Title: NAE 16:4

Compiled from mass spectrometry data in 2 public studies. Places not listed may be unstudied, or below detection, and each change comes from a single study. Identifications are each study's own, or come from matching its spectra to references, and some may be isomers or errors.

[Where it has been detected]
- blood serum (Mus musculus) — 1 study
- liver (Mus musculus) — 1 study
- brain (Mus musculus) — 1 study